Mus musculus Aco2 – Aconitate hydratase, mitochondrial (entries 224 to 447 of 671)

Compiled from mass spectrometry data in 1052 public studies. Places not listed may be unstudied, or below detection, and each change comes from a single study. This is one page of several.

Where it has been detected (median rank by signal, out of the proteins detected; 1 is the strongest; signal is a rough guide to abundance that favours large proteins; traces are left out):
peritoneal macrophages [rank 220 of 6800 (1 study)]
embryo head [rank 240 of 7400 (1 study)]
neural stem cells [rank 170 of 3600 (4 studies, 19 to 810)]
lung endothelial cells [rank 84 of 900 (1 study)]
tendon [rank 150 of 3000 (2 studies, 55 to 250)]
forearm bone [rank 230 of 6400 (1 study)]
muscle satellite cells [rank 150 of 2700 (1 study)]
retinal progenitor cells [rank 200 of 4700 (1 study)]
lymph node T cells [rank 240 of 7000 (1 study)]
skeletal muscle fibers [rank 110 of 1500 (3 studies, 21 to 230)]
IMG microglial cells [rank 260 of 7700 (2 studies, 190 to 330)]
lung adenocarcinoma cells [rank 220 of 5500 (1 study)]
carotid artery [rank 52 of 300 (1 study)]
somatosensory cortex [rank 48 of 250 (1 study)]
bone marrow-derived dendritic cells [rank 160 of 2900 (2 studies, 83 to 240)]
splenic CD4+ T cells [rank 130 of 1700 (1 study)]
spleen [rank 250 of 6600 (11 studies, middle half 160 to 300)]
immortalized macrophages [rank 180 of 3400 (2 studies, 120 to 240)]
C2C12 cells [rank 240 of 6100 (2 studies, 230 to 260)]
natural killer cells [rank 210 of 4600 (2 studies, 110 to 320)]
bEnd.3 cells [rank 230 of 5300 (2 studies, 83 to 380)]
tenocytes [rank 250 of 6200 (1 study)]
CD8+ T cells [rank 260 of 6500 (15 studies, middle half 200 to 350)]
skin fibroblasts [rank 240 of 5400 (1 study)]
sciatic nerve [rank 240 of 5500 (6 studies, 120 to 1500)]
pancreatic beta cells [rank 170 of 2700 (2 studies, 54 to 290)]
gastruloids [rank 240 of 5000 (1 study)]
primary hepatocytes [rank 240 of 4900 (2 studies, 210 to 260)]
dorsal root ganglion macrophages [rank 150 of 1900 (1 study)]
J774A.1 cells [rank 190 of 3200 (2 studies, 170 to 220)]
prostate [rank 190 of 3100 (2 studies, 140 to 240)]
macrophages [rank 250 of 5500 (2 studies, 250 to 260)]
liver-recruited macrophages [rank 240 of 4600 (1 study)]
primary myoblasts [rank 250 of 5000 (2 studies, 65 to 430)]
MEF cells [rank 250 of 5100 (1 study)]
GT1-7 cells [rank 220 of 3700 (1 study)]
Hoxb8-FL cells [rank 180 of 2600 (1 study)]
hippocampal graft (Homo sapiens with Mus musculus) [rank 320 of 7600 (1 study)]
pre-B cells [rank 200 of 3000 (2 studies, 180 to 220)]
ML-1 cells [rank 310 of 7000 (1 study)]
head [rank 280 of 5800 (1 study)]
spinal cord macrophages [rank 340 of 8400 (1 study)]
colonic mucus [rank 150 of 1500 (1 study)]
anterior presomitic mesoderm [rank 330 of 7500 (1 study)]
cultured microglia [rank 320 of 7000 (1 study)]
RAW264.7 cells [rank 240 of 3800 (6 studies, 130 to 360)]
E0771 cells [rank 300 of 6000 (1 study)]
somites [rank 340 of 7500 (1 study)]
cortical cultures [rank 200 of 2700 (2 studies, 56 to 350)]
middle cerebral artery [rank 130 of 1100 (1 study)]
pluripotent stem cells [rank 340 of 7000 (1 study)]
hematopoietic progenitor cells [rank 330 of 6600 (1 study)]
immortalized bone marrow-derived macrophages [rank 270 of 4400 (5 studies, 210 to 780)]
hepatocellular carcinoma tumor [rank 140 of 1100 (1 study)]
BV-2 cells [rank 320 of 6000 (5 studies, 180 to 610)]
posterior presomitic mesoderm [rank 350 of 7400 (1 study)]
paw skin [rank 340 of 6900 (2 studies, 320 to 370)]
Paneth cells [rank 280 of 4600 (1 study)]
calvaria [rank 290 of 4600 (1 study)]
C2C12 myoblasts [rank 180 of 1700 (1 study)]
Paneth cells (Mus musculus with Salmonella enterica) [rank 290 of 4600 (1 study)]
bone marrow monocytes [rank 280 of 4100 (1 study)]
PMJ2-R cells [rank 84 of 370 (1 study)]
lung neutrophils [rank 280 of 4000 (2 studies, 170 to 390)]
tail tendon [rank 210 of 2300 (1 study)]
pericytes [rank 320 of 5000 (1 study)]
type II pneumocytes [rank 180 of 1600 (1 study)]
blastocyst [rank 290 of 4200 (5 studies, 140 to 500)]
activated T cells [rank 220 of 2300 (1 study)]
activated splenocytes [rank 320 of 5000 (1 study)]
embryonic fibroblasts [rank 320 of 4800 (26 studies, middle half 220 to 360)]
lung tumor-derived cells [rank 200 of 1800 (1 study)]
CT26 cells [rank 210 of 2100 (1 study)]
Hoxb8-derived macrophages [rank 340 of 5100 (2 studies, 320 to 350)]
feces (microbial community with Mus musculus) [rank 110 of 530 (2 studies, 55 to 160)]
RAW264.7 cells (Mus musculus with Streptococcus suis) [rank 250 of 2800 (1 study)]
bone marrow-derived macrophages [rank 290 of 3600 (13 studies, middle half 150 to 360)]
neocortex [rank 350 of 5100 (1 study)]
granulosa cells [rank 270 of 3200 (1 study)]
leukemia stem cells [rank 380 of 6100 (2 studies, 360 to 390)]
LSK hematopoietic stem and progenitor cells [rank 190 of 1500 (1 study)]
γδT17 cells [rank 390 of 6100 (1 study)]
pancreatic epithelial cells [rank 360 of 5400 (1 study)]
skin [rank 260 of 2600 (4 studies, 230 to 400)]
embryonic stem cells [rank 350 of 4900 (26 studies, middle half 260 to 430)]
small mesenteric artery [rank 160 of 1100 (1 study)]
bone marrow [rank 260 of 2600 (5 studies, 33 to 380)]
MPC3 cells [rank 250 of 2500 (1 study)]
BMA3.1A7 cells [rank 380 of 5500 (1 study)]
embryo [rank 380 of 5400 (2 studies, 270 to 500)]
pancreatic cancer cells [rank 440 of 7100 (1 study)]
femur [rank 320 of 3700 (2 studies, 260 to 390)]
rod photoreceptors [rank 180 of 1100 (1 study)]
AML12 cells [rank 360 of 4100 (3 studies, 130 to 400)]
late 2-cell embryo [rank 410 of 5200 (2 studies, 350 to 470)]
lens [rank 320 of 3100 (2 studies, 260 to 380)]
late 1-cell embryo [rank 430 of 5200 (2 studies, 370 to 490)]
RIL-175 cells [rank 260 of 1900 (1 study)]
urine [rank 220 of 1300 (2 studies)]
MII oocytes [rank 460 of 5200 (3 studies, 400 to 510)]
CGR8 cells [rank 500 of 6000 (1 study)]
small cell lung cancer cells [rank 490 of 5700 (1 study)]
Pfa1 cells [rank 420 of 4100 (1 study)]
bone marrow neutrophils [rank 410 of 3700 (4 studies, 200 to 450)]
reticulocytes [rank 300 of 2000 (1 study)]
intestinal crypts [rank 420 of 3800 (2 studies, 120 to 720)]
mast cells [rank 560 of 6600 (1 study)]
neural progenitor cells [rank 340 of 2400 (3 studies, 71 to 660)]
intestinal dendritic cells [rank 170 of 580 (1 study)]
MC3T3 cells [rank 160 of 480 (1 study)]
Renca cells [rank 220 of 920 (1 study)]
renal proximal tubule cells [rank 330 of 2000 (1 study)]
humerus [rank 120 of 240 (1 study)]
calvarial osteoblasts [rank 530 of 4800 (1 study)]
Hoxb8 progenitor cells [rank 560 of 4800 (1 study)]
blood myeloid cells [rank 640 of 6000 (1 study)]
monocytic MDSCs [rank 360 of 1900 (1 study)]
full-grown oocytes [rank 480 of 3200 (2 studies, 420 to 540)]
germinal vesicle oocytes [rank 520 of 3800 (2 studies, 360 to 680)]
8-cell embryo [rank 370 of 1900 (4 studies, 360 to 540)]
nucleus pulposus [rank 560 of 4300 (1 study)]
3T3-L1 adipocytes [rank 490 of 3000 (1 study)]
4-cell embryo [rank 370 of 1700 (4 studies, 350 to 520)]
intestinal smooth muscle [rank 280 of 960 (1 study)]
periodontal ligament [rank 200 of 500 (1 study)]
seminal vesicle [rank 220 of 560 (1 study)]
bone marrow-derived macrophages (Mus musculus with Mycobacterium avium) [rank 450 of 2100 (1 study)]
cerebrospinal fluid [rank 430 of 1900 (4 studies, 180 to 450)]
J774A.1 cells (Mus musculus with Mycobacterium smegmatis) [rank 200 of 430 (1 study)]
bone marrow myeloid cells [rank 170 of 300 (1 study)]
Hepa 1-6 cells [rank 810 of 6100 (2 studies, 310 to 1300)]
bone marrow stromal cells [rank 300 of 800 (1 study)]
morula [rank 520 of 2400 (4 studies, 340 to 820)]
cornea [rank 350 of 1000 (2 studies, 310 to 380)]
cortical projection neurons [rank 430 of 1400 (1 study)]
2-cell embryo [rank 490 of 1800 (2 studies, 410 to 580)]
1-cell embryo [rank 520 of 2000 (2 studies, 370 to 670)]
saliva [rank 640 of 2700 (1 study)]
oocytes and preimplantation embryos [rank 630 of 2600 (1 study)]
intestinal juice [rank 240 of 360 (1 study)]
cornea (Mus musculus with Homo sapiens) [rank 380 of 830 (1 study)]
cecal contents (microbial community with Mus musculus) [rank 570 of 1800 (1 study)]
brain interstitial fluid [rank 320 of 510 (1 study)]
mammary xenograft tumor (Homo sapiens with Mus musculus) [rank 1300 of 8100 (1 study)]
Pfa1 embryonic fibroblasts [rank 620 of 1900 (1 study)]
oocytes [rank 640 of 2000 (8 studies, middle half 520 to 760)]
Hoxb8-derived neutrophils [rank 890 of 3900 (1 study)]
tear fluid [rank 540 of 1300 (2 studies, 360 to 710)]
feces [rank 490 of 990 (1 study)]
intestinal villus [rank 510 of 1000 (1 study)]
metaphase II oocytes [rank 700 of 1600 (1 study)]
cecal submucosal edema [rank 800 of 2100 (1 study)]
lens fiber cells [rank 850 of 2300 (1 study)]
blood plasma [rank 660 of 1000 (6 studies, 380 to 1400)]
mammary tumor cells [rank 1100 of 2800 (2 studies, 780 to 1500)]
adult worm (Schistosoma mansoni with Mus musculus) [rank 790 of 1300 (1 study)]
peripheral nerve [rank 1200 of 2900 (1 study)]
synovial fluid [rank 1100 of 2000 (1 study)]
pancreatic ductal adenocarcinoma xenograft (Homo sapiens with Mus musculus) [rank 1600 of 2800 (1 study)]

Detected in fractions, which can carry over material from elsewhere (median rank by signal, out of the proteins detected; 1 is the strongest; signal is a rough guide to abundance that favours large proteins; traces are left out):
brown adipocytes, mitochondria [rank 1 of 3200 (1 study)]
brown adipose tissue, mitochondria [rank 1 of 1100 (7 studies, 1 to 2)]
striatum, synaptic mitochondria [rank 3 of 1000 (1 study)]
kidney tubular epithelial cells, mitochondria [rank 4 of 1400 (1 study)]
brain, mitochondria [rank 6 of 2400 (3 studies, 3 to 7)]
heart left ventricle, soluble fraction [rank 10 of 3800 (1 study)]
kidney, mitochondria [rank 6 of 1100 (2 studies, 4 to 7)]
heart, mitochondria [rank 6 of 890 (16 studies, middle half 4 to 14)]
prefrontal cortex, synaptic membranes [rank 11 of 3100 (1 study)]
skeletal muscle, mitochondria [rank 4 of 340 (3 studies, 2 to 6)]
cerebellum, synaptic membranes [rank 13 of 3000 (1 study)]
cerebral cortex, synaptoneurosomes [rank 20 of 5500 (2 studies, 10 to 29)]
cerebellar neurons, axons [rank 10 of 1100 (1 study)]
synaptosomes [rank 14 of 2300 (2 studies, 12 to 17)]
hippocampus, FACS-sorted mossy fiber synaptosomes [rank 15 of 2400 (1 study)]
skeletal muscle, cytosol [rank 12 of 1500 (1 study)]
brain, synaptosomes [rank 14 of 1800 (1 study)]
brain, synaptoneurosomes [rank 24 of 4300 (1 study)]
kidney, extracted fraction [rank 18 of 2300 (1 study)]
hippocampus, synaptic membranes [rank 22 of 2900 (1 study)]
heart, decellularized extracellular matrix [rank 21 of 2600 (1 study)]
small intestinal epithelial cells, membranes [rank 34 of 6400 (1 study)]
gastrocnemius muscle, soluble fraction [rank 28 of 4300 (1 study)]
cerebral cortex, synaptosomes [rank 36 of 6400 (2 studies, 24 to 49)]
hippocampus, autophagic vesicles [rank 20 of 1800 (1 study)]
mesothelial cells, membranes [rank 37 of 6000 (1 study)]
inferior colliculus, synaptosome-enriched P2 fraction [rank 34 of 4700 (1 study)]
bone marrow, membranes [rank 49 of 8500 (1 study)]
primary hepatocytes, insoluble fraction [rank 25 of 2200 (1 study)]
hippocampus, P2 membrane fraction [rank 29 of 2900 (1 study)]
skeletal muscle, soluble fraction [rank 31 of 3100 (1 study)]
hippocampus, synaptosomes [rank 36 of 3900 (6 studies, 9 to 46)]
retina photoreceptor segments, photoreceptor segments [rank 32 of 3000 (1 study)]
striatum synaptosomes, synaptosomes [rank 30 of 2500 (1 study)]
small intestine, extracellular vesicles [rank 18 of 900 (1 study)]
brain, mitochondrial-derived vesicles [rank 11 of 330 (1 study)]
striatum, synaptic membranes [rank 36 of 2700 (2 studies, 21 to 52)]
striatum, synaptosomes [rank 50 of 4300 (2 studies, 19 to 82)]
brain and spinal cord, myelin [rank 52 of 4400 (1 study)]
kidney, nuclear extract [rank 70 of 7200 (1 study)]
cerebral cortex, synaptic membranes [rank 28 of 1100 (1 study)]
brain, synaptic vesicles [rank 48 of 3100 (1 study)]
striatum, crude synaptosomes [rank 25 of 830 (1 study)]
embryonic fibroblasts, membranes [rank 54 of 3700 (1 study)]
heart, membranes [rank 55 of 3800 (2 studies, 20 to 90)]
brain, membranes [rank 56 of 3700 (4 studies, 3 to 62)]
brain microvessels, microvascular fragments [rank 92 of 9100 (1 study)]
cortical neuron soma, soma [rank 80 of 5800 (1 study)]
splenic dendritic cells, intracellular compartment [rank 41 of 1500 (1 study)]
forebrain, integral membranes [rank 49 of 1900 (1 study)]
cortical neurons, axons [rank 39 of 1100 (1 study)]
intestinal organoids, mitochondria [rank 61 of 2700 (1 study)]
liver, cytoplasm [rank 100 of 6600 (1 study)]
skeletal muscle, integral membranes [rank 43 of 1100 (1 study)]
skeletal muscle, myofibrillar fraction [rank 44 of 1100 (1 study)]
liver, mitochondria [rank 55 of 1600 (9 studies, middle half 34 to 94)]
liver, extracellular vesicles [rank 51 of 1400 (1 study)]
brain, nucleus [rank 79 of 3100 (1 study)]
hippocampus, cytosol [rank 130 of 7800 (1 study)]
hippocampus, soluble fraction [rank 56 of 1500 (1 study)]
kidney, decellularized extracellular matrix [rank 17 of 110 (1 study)]
Neuro-2a cells, soluble fraction [rank 59 of 1300 (1 study)]
cerebral cortex, cytosol [rank 160 of 8200 (1 study)]
triceps brachii muscle, soluble fraction [rank 47 of 720 (1 study)]
pancreas, soluble fraction [rank 110 of 4000 (1 study)]